Title: Pax8 – Paired box protein Pax-8, Mus musculus [Q00288]

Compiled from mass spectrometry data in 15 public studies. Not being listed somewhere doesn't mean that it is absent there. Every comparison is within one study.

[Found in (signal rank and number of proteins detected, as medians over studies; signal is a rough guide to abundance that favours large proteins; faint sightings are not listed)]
- renal proximal tubule cells — rank 840 of 2000 (1 study)
- podocytes — rank 2500 of 7400 (1 study)
- mIMCD-3 cells — rank 2100 of 5100 (2 studies, 1900 to 2200)
- kidney medullary cells — rank 2000 of 4200 (1 study)
- fibroblasts — rank 2500 of 4800 (1 study)
- embryonic fibroblasts — rank 4000 of 7700 (1 study)
- glomerulus — rank 4000 of 7200 (2 studies, 3400 to 4700)
- kidney tubules — rank 4100 of 6100 (2 studies, 3800 to 4300)

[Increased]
- sepsis-associated acute kidney injury vs sepsis without kidney injury, both 24 h after LPS, in kidney of adult male C57BL/6 mice: 2.3-fold (n=6)
- ischemia-reperfusion injury vs sham, both on control diet, in kidney of male mice: 1.8-fold (n=3)

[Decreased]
- 4 weeks vs 1 week of age, in kidney of C57BL/6J mice: quantified only in 1 week (n=10)

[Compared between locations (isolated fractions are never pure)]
- kidney vs liver, ZT4, in Mus musculus nuclear extract: quantified only in Kidney ZT4 (n=3)
- kidney vs liver, ZT7, in Mus musculus nuclear extract: quantified only in Kidney ZT7 (n=3)
- kidney vs liver, ZT10, in Mus musculus nuclear extract: quantified only in Kidney ZT10 (n=3)